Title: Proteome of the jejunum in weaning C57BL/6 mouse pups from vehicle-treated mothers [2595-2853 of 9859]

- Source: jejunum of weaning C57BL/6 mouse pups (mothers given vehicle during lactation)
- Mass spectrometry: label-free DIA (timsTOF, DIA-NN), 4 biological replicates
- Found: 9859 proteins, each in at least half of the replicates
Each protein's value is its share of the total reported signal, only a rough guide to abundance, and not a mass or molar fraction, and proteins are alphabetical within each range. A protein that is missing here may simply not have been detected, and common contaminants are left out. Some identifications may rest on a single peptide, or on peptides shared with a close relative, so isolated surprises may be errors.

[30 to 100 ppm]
A1cf (APOBEC1 complementation factor) [Q5YD48]; Abcb6 (ATP-binding cassette sub-family B member 6) [Q9DC29]; Abcg2 (Broad substrate specificity ATP-binding cassette transporter ABCG2) [Q7TMS5]; Abhd11 (sn-1-specific diacylglycerol lipase ABHD11) [Q8K4F5]; Abr (Active breakpoint cluster region-related protein) [Q5SSL4]; Abraxas2 (BRISC complex subunit Abraxas 2) [Q3TCJ1]; Acadsb (Short/branched chain specific acyl-CoA dehydrogenase, mitochondrial) [Q9DBL1]; Acot4 (Peroxisomal succinyl-coenzyme A thioesterase) [Q8BWN8]; Adgre5 (Adhesion G protein-coupled receptor E5) [Q9Z0M6].
Adi1 (Acireductone dioxygenase) [Q99JT9]; Aga (N(4)-(beta-N-acetylglucosaminyl)-L-asparaginase) [Q64191]; Agk (Acylglycerol kinase, mitochondrial) [Q9ESW4]; Agrn (Agrin) [A2ASQ1]; Akap12 (A-kinase anchor protein 12) [Q9WTQ5]; Akr1c14 (3-alpha-hydroxysteroid dehydrogenase type 1) [Q91WT7]; Ampd2 (AMP deaminase 2) [Q9DBT5]; Ank2 (Ankyrin-2) [Q8C8R3]; Ap3d1 (AP-3 complex subunit delta-1) [O54774].
Ap3m1 (AP-3 complex subunit mu-1) [Q9JKC8]; Arfgef1 (Brefeldin A-inhibited guanine nucleotide-exchange protein 1) [G3X9K3]; Arhgap27 (Rho GTPase-activating protein 27) [A2AB59]; Aspa (Aspartoacylase) [Q8R3P0]; Atp1a2 (Sodium/potassium-transporting ATPase subunit alpha-2) [Q6PIE5]; Atxn2l (Ataxin-2-like protein) [Q7TQH0]; Auh (Methylglutaconyl-CoA hydratase, mitochondrial) [Q9JLZ3]; Bacc1 (BPTF-associated chromatin complex component 1) [Q9DCT6]; Bag3 (BAG family molecular chaperone regulator 3) [Q9JLV1].
Bccip (BRCA2 and CDKN1A-interacting protein) [Q9CWI3]; Bles03 (UPF0696 protein C11orf68 homolog) [Q8VD62]; Carhsp1 (Calcium-regulated heat stable protein 1) [Q9CR86]; Cask (Peripheral plasma membrane protein CASK) [O70589]; Ccs (Copper chaperone for superoxide dismutase) [Q9WU84]; Cd82 (CD82 antigen) [P40237]; Cers2 (Ceramide synthase 2) [Q924Z4]; Chgb (Secretogranin-1) [P16014]; Chpt1 (Cholinephosphotransferase 1) [Q8C025].
Cib1 (Calcium and integrin-binding protein 1) [Q9Z0F4]; Ckap5 (Cytoskeleton-associated protein 5) [A2AGT5]; Clrn3 (Clarin-3) [Q8BHH8]; Clybl (Citramalyl-CoA lyase, mitochondrial) [Q8R4N0]; Cnpy4 (Protein canopy homolog 4) [Q8BQ47]; Cobl (Protein cordon-bleu) [Q5NBX1]; Cog5 (Conserved oligomeric Golgi complex subunit 5) [Q8C0L8]; Cog7 (Conserved oligomeric Golgi complex subunit 7) [Q3UM29]; Col4a1 (Collagen alpha-1(IV) chain) [P02463].
Commd6 (COMM domain-containing protein 6) [Q3V4B5]; Cops6 (COP9 signalosome complex subunit 6) [O88545]; Cops8 (COP9 signalosome complex subunit 8) [Q8VBV7]; Cpsf1 (Cleavage and polyadenylation specificity factor subunit 1) [Q9EPU4]; Csnk2a2 (Casein kinase II subunit alpha') [O54833]; Cstf1 (Cleavage stimulation factor subunit 1) [Q99LC2]; Ctcf (Transcriptional repressor CTCF) [Q61164]; Ctsa (Lysosomal protective protein) [P16675]; Cygb (Cytoglobin) [Q9CX80].
Cyp2s1 (Cytochrome P450 2S1) [Q9DBX6]; D7Ertd443e ((E2-independent) E3 ubiquitin-conjugating enzyme FATS) [D2J0Y4]; Ddx18 (ATP-dependent RNA helicase DDX18) [Q8K363]; Decr2 (Peroxisomal 2,4-dienoyl-CoA reductase [(3E)-enoyl-CoA-producing]) [Q9WV68]; Dhcr7 (7-dehydrocholesterol reductase) [O88455]; Dis3l2 (DIS3-like exonuclease 2) [Q8CI75]; Dnajb12 (DnaJ homolog subfamily B member 12) [Q9QYI4]; Dnajc19 (Mitochondrial import inner membrane translocase subunit TIM14) [Q9CQV7]; Drg2 (Developmentally-regulated GTP-binding protein 2) [Q9QXB9].
Dync1li2 (Cytoplasmic dynein 1 light intermediate chain 2) [Q6PDL0]; Ece1 (Endothelin-converting enzyme 1) [Q4PZA2]; Eea1 (Early endosome antigen 1) [Q8BL66]; Eed (Polycomb protein EED) [Q921E6]; Eif2b3 (Translation initiation factor eIF2B subunit gamma) [B1AUN2]; Eml2 (Echinoderm microtubule-associated protein-like 2) [Q7TNG5]; Eml6 (Echinoderm microtubule-associated protein-like 6) [Q5SQM0]; Eps15 (Epidermal growth factor receptor substrate 15) [P42567]; Esrp1 (Epithelial splicing regulatory protein 1) [Q3US41].
Esyt2 (Extended synaptotagmin-2) [Q3TZZ7]; Exosc1 (Exosome complex component CSL4) [Q9DAA6]; Exosc2 (Exosome complex component RRP4) [Q8VBV3]; Exosc6 (Exosome complex component MTR3) [Q8BTW3]; Exosc8 (Exosome complex component RRP43) [Q9D753]; Fam3b (Protein FAM3B) [Q9D309]; Fbn1 (Fibrillin-1) [Q61554]; Fcho2 (F-BAR domain only protein 2) [Q3UQN2]; Fech (Ferrochelatase, mitochondrial) [P22315].
Flot1 (Flotillin-1) [O08917]; Fnta (Protein farnesyltransferase/geranylgeranyltransferase type-1 subunit alpha) [Q61239]; Foxk1 (Forkhead box protein K1) [P42128]; Galnt2 (Polypeptide N-acetylgalactosaminyltransferase 2) [Q6PB93]; Gapvd1 (GTPase-activating protein and VPS9 domain-containing protein 1) [Q6PAR5]; Gc (Vitamin D-binding protein) [P21614]; Gca (Grancalcin) [Q8VC88]; Gde1 (Glycerophosphodiester phosphodiesterase 1) [Q9JL56]; Ghitm (Growth hormone-inducible transmembrane protein) [Q91VC9].
Gimap4 (GTPase IMAP family member 4) [Q99JY3]; Glb1 (Beta-galactosidase) [P23780]; Glyr1 (Cytokine-like nuclear factor N-PAC) [Q922P9]; Gnb4 (Guanine nucleotide-binding protein subunit beta-4) [P29387]; Gpkow (G-patch domain and KOW motifs-containing protein) [Q56A08]; Gsdme (Gasdermin-E) [Q9Z2D3]; Gtpbp4 (GTP-binding protein 4) [Q99ME9]; Guk1 (Guanylate kinase) [Q64520]; Gusb (Beta-glucuronidase) [P12265].
H2-DMa (Class II histocompatibility antigen, M alpha chain) [P28078]; Hacd3 (Very-long-chain (3R)-3-hydroxyacyl-CoA dehydratase 3) [Q8K2C9]; Hbb-bh1 (Hemoglobin subunit beta-H1) [P04444]; Hdgfl2 (Hepatoma-derived growth factor-related protein 2) [Q3UMU9]; Heatr3 (HEAT repeat-containing protein 3) [Q8BQM4]; Hspa4l (Heat shock 70 kDa protein 4L) [P48722]; Htatip2 (Protein HTATIP2) [Q9Z2G9]; Igkc (Immunoglobulin kappa constant) [P01837]; Imp3 (U3 small nucleolar ribonucleoprotein protein IMP3) [Q921Y2].
Inpp1 (Inositol polyphosphate 1-phosphatase) [P49442]; Irf2bp2 (Interferon regulatory factor 2-binding protein 2) [E9Q1P8]; Irf6 (Interferon regulatory factor 6) [P97431]; Irgq (Immunity-related GTPase family Q protein) [Q8VIM9]; Itih2 (Inter-alpha-trypsin inhibitor heavy chain H2) [Q61703]; L1cam (Neural cell adhesion molecule L1) [P11627]; Lamtor5 (Ragulator complex protein LAMTOR5) [Q9D1L9]; Lpcat3 (Lysophospholipid acyltransferase 5) [Q91V01]; Lpgat1 (Acyl-CoA:lysophosphatidylglycerol acyltransferase 1) [Q91YX5].
Lyrm4 (LYR motif-containing protein 4) [Q8K215]; Macf1 (Microtubule-actin cross-linking factor 1, isoforms 1/2/3/4) [Q9QXZ0]; Man1a1 (Mannosyl-oligosaccharide 1,2-alpha-mannosidase IA) [P45700]; Mcts2 (Malignant T-cell-amplified sequence 2) [Q9CQ21]; Mgll (Monoglyceride lipase) [O35678]; Minpp1 (Multiple inositol polyphosphate phosphatase 1) [Q9Z2L6]; Mrpl13 (Large ribosomal subunit protein uL13m) [Q9D1P0]; Mrpl21 (Large ribosomal subunit protein bL21m) [Q9D1N9]; Mrpl3 (Large ribosomal subunit protein uL3m) [Q99N95].
Mrps2 (Small ribosomal subunit protein uS2m) [Q924T2]; Mrps30 (Large ribosomal subunit protein mL65) [Q9D0G0]; Mtdh (Protein LYRIC) [Q80WJ7]; Mtfp1 (Mitochondrial fission process protein 1) [Q9CRB8]; Mtor (Serine/threonine-protein kinase mTOR) [Q9JLN9]; Myo1b (Unconventional myosin-Ib) [P46735]; Myof (Myoferlin) [Q69ZN7]; Naaa (N-acylethanolamine-hydrolyzing acid amidase) [Q9D7V9]; Ncapd2 (Condensin complex subunit 1) [Q8K2Z4].
Ncbp1 (Nuclear cap-binding protein subunit 1) [Q3UYV9]; Ncoa5 (Nuclear receptor coactivator 5) [Q91W39]; Ndufa1 (NADH dehydrogenase [ubiquinone] 1 alpha subcomplex subunit 1) [O35683]; Ndufaf3 (NADH dehydrogenase [ubiquinone] 1 alpha subcomplex assembly factor 3) [Q9JKL4]; Nectin2 (Nectin-2) [P32507]; Nhlrc2 (NHL repeat-containing protein 2) [Q8BZW8]; Npepl1 (Probable aminopeptidase NPEPL1) [Q6NSR8]; Npl (N-acetylneuraminate lyase) [Q9DCJ9]; Nucks1 (Nuclear ubiquitous casein and cyclin-dependent kinase substrate 1) [Q80XU3].
Nudcd1 (NudC domain-containing protein 1) [Q6PIP5]; Nudt7 (Peroxisomal coenzyme A diphosphatase NUDT7) [Q99P30]; Nup155 (Nuclear pore complex protein Nup155) [Q99P88]; Nup214 (Nuclear pore complex protein Nup214) [Q80U93]; Nup50 (Nuclear pore complex protein Nup50) [Q9JIH2]; Nup58 (Nucleoporin p58/p45) [Q8R332]; Nup88 (Nuclear pore complex protein Nup88) [Q8CEC0]; Osgep (tRNA N6-adenosine threonylcarbamoyltransferase) [Q8BWU5]; P4ha1 (Prolyl 4-hydroxylase subunit alpha-1) [Q60715].
Paox (Peroxisomal N(1)-acetyl-spermine/spermidine oxidase) [Q8C0L6]; Papss1 (Bifunctional 3'-phosphoadenosine 5'-phosphosulfate synthase 1) [Q60967]; Parp12 (Protein mono-ADP-ribosyltransferase PARP12) [Q8BZ20]; Parp4 (Protein mono-ADP-ribosyltransferase PARP4) [E9PYK3]; Pcbd2 (Pterin-4-alpha-carbinolamine dehydratase 2) [Q9CZL5]; Pelp1 (Proline-, glutamic acid- and leucine-rich protein 1) [Q9DBD5]; Pfkfb4 (6-phosphofructo-2-kinase/fructose-2,6-bisphosphatase 4) [Q6DTY7]; Pglyrp1 (Peptidoglycan recognition protein 1) [O88593]; Pip4k2c (Phosphatidylinositol 5-phosphate 4-kinase type-2 gamma) [Q91XU3].
Pkn1 (Serine/threonine-protein kinase N1) [P70268]; Pld1 (Phospholipase D1) [Q9Z280]; Plekha6 (Pleckstrin homology domain-containing family A member 6) [Q7TQG1]; Plekha7 (Pleckstrin homology domain-containing family A member 7) [Q3UIL6]; Plg (Plasminogen) [P20918]; Pml (Protein PML) [Q60953]; Pmvk (Phosphomevalonate kinase) [Q9D1G2]; Pold2 (DNA polymerase delta subunit 2) [O35654]; Polr2f (DNA-directed RNA polymerases I, II, and III subunit RPABC2) [P61219].
Polr3b (DNA-directed RNA polymerase III subunit RPC2) [P59470]; Pon2 (Serum paraoxonase/arylesterase 2) [Q62086]; Ppox (Protoporphyrinogen oxidase) [P51175]; Ppp1r1b (Protein phosphatase 1 regulatory subunit 1B) [Q60829]; Ppp2r2a (Serine/threonine-protein phosphatase 2A 55 kDa regulatory subunit B alpha isoform) [Q6P1F6]; Ppp4c (Serine/threonine-protein phosphatase 4 catalytic subunit) [P97470]; Prkag1 (5'-AMP-activated protein kinase subunit gamma-1) [O54950]; Prkra (Interferon-inducible double-stranded RNA-dependent protein kinase activator A) [Q9WTX2]; Pros1 (Vitamin K-dependent protein S) [Q08761].
Psmf1 (Proteasome inhibitor PI31 subunit) [Q8BHL8]; Ptk7 (Inactive tyrosine-protein kinase 7) [Q8BKG3]; Ptp4a2 (Protein tyrosine phosphatase type IVA 2) [O70274]; Ptpn2 (Tyrosine-protein phosphatase non-receptor type 2) [Q06180]; Q91Z58 (Uncharacterized protein C6orf132 homolog); Rab25 (Ras-related protein Rab-25) [Q9WTL2]; Rap1gds1 (Rap1 GTPase-GDP dissociation stimulator 1) [E9Q912]; Rbm15 (RNA-binding protein 15) [Q0VBL3]; Rbm17 (Splicing factor 45) [Q8JZX4].
Rfc2 (Replication factor C subunit 2) [Q9WUK4]; Ripk1 (Receptor-interacting serine/threonine-protein kinase 1) [Q60855]; Rnmt (mRNA cap guanine-N(7) methyltransferase) [Q9D0L8]; Rrp12 (RRP12-like protein) [Q6P5B0]; Rrp9 (U3 small nucleolar RNA-interacting protein 2) [Q91WM3]; Sars2 (Serine--tRNA ligase, mitochondrial) [Q9JJL8]; Sart3 (Spliceosome associated factor 3, U4/U6 recycling protein) [Q9JLI8]; Scamp2 (Secretory carrier-associated membrane protein 2) [Q9ERN0]; Sco2 (Protein SCO2 homolog, mitochondrial) [Q8VCL2].
Scpep1 (Retinoid-inducible serine carboxypeptidase) [Q920A5]; Sdf2 (Stromal cell-derived factor 2) [Q9DCT5]; Selenom (Selenoprotein M) [Q8VHC3]; Septin4 (Septin-4) [P28661]; Sf3b4 (Splicing factor 3B subunit 4) [Q8QZY9]; Sf3b5 (Splicing factor 3B subunit 5) [Q923D4]; Sh3bp1 (SH3 domain-binding protein 1) [P55194]; Sh3glb1 (Endophilin-B1) [Q9JK48]; Slfn9 (Schlafen family member 9) [B1ARD6].
Smad4 (Mothers against decapentaplegic homolog 4) [P97471]; Smarce1 (SWI/SNF-related matrix-associated actin-dependent regulator of chromatin subfamily E member 1) [O54941]; Smchd1 (Structural maintenance of chromosomes flexible hinge domain-containing protein 1) [Q6P5D8]; Smpdl3b (Acid sphingomyelinase-like phosphodiesterase 3b) [P58242]; Snx18 (Sorting nexin-18) [Q91ZR2]; Spint2 (Kunitz-type protease inhibitor 2) [Q9WU03]; Stat2 (Signal transducer and activator of transcription 2) [Q9WVL2]; Stx4 (Syntaxin-4) [P70452]; Sumo2 (Small ubiquitin-related modifier 2) [P61957].
Supt4h1a/Supt4h1b (Transcription elongation factor SPT4-A) [P63271]; Supt6h (Transcription elongation factor SPT6) [Q62383]; Svil (Supervillin) [Q8K4L3]; Synpo2 (Synaptopodin-2) [Q91YE8]; Tbl2 (Transducin beta-like protein 2) [Q9R099]; Tcof1 (Treacle protein) [O08784]; Tgfb1i1 (Transforming growth factor beta-1-induced transcript 1 protein) [Q62219]; Thoc2 (THO complex subunit 2) [B1AZI6]; Thoc7 (THO complex subunit 7 homolog) [Q7TMY4].
Timm23 (Mitochondrial import inner membrane translocase subunit Tim23) [Q9WTQ8]; Tinag (Tubulointerstitial nephritis antigen-like) [Q9WUR0]; Tmem120a (Transmembrane protein 120A) [Q8C1E7]; Tmem258 (Dolichyl-diphosphooligosaccharide--protein glycosyltransferase subunit TMEM258) [P61166]; Tmem30b (Cell cycle control protein 50B) [Q8BHG3]; Tmt1a (Methyltransferase like 7A1) [Q8C6B0]; Tnc (Tenascin) [Q80YX1]; Tomm22 (Mitochondrial import receptor subunit TOM22 homolog) [Q9CPQ3]; Tomm34 (Mitochondrial import receptor subunit TOM34) [Q9CYG7].
Tomm6 (Mitochondrial import receptor subunit TOM6 homolog) [Q9CQN3]; Tor1aip1 (Torsin-1A-interacting protein 1) [Q921T2]; Trip4 (Activating signal cointegrator 1) [Q9QXN3]; Txlna (Alpha-taxilin) [Q6PAM1]; Txnip (Thioredoxin-interacting protein) [Q8BG60]; Ube2a (Ubiquitin-conjugating enzyme E2 A) [Q9Z255]; Ube2v1 (Ubiquitin-conjugating enzyme E2 variant 1) [Q9CZY3]; Ube3a (Ubiquitin-protein ligase E3A) [O08759]; Unc45a (Protein unc-45 homolog A) [Q99KD5].
Usp39 (Ubiquitin carboxyl-terminal hydrolase 39) [Q3TIX9]; Vps25 (Vacuolar protein-sorting-associated protein 25) [Q9CQ80]; Vps26b (Vacuolar protein sorting-associated protein 26B) [Q8C0E2]; Vps28 (Vacuolar protein sorting-associated protein 28 homolog) [Q9D1C8]; Vps36 (Vacuolar protein-sorting-associated protein 36) [Q91XD6]; Vps52 (Vacuolar protein sorting-associated protein 52 homolog) [Q8C754]; Vwf (von Willebrand factor) [Q8CIZ8]; Washc5 (WASH complex subunit 5) [Q8C2E7]; Wdr12 (Ribosome biogenesis protein WDR12) [Q9JJA4].
Wdr82 (WD repeat-containing protein 82) [Q8BFQ4]; Wfs1 (Wolframin) [P56695]; Xrcc5 (X-ray repair cross-complementing protein 5) [P27641]; Yipf4 (Protein YIPF4) [Q8C407]; Zc3h15 (Zinc finger CCCH domain-containing protein 15) [Q3TIV5]; Zxdc (Zinc finger protein ZXDC) [Q8C8V1]; Zzef1 (Zinc finger ZZ-type and EF-hand domain-containing protein 1) [Q5SSH7].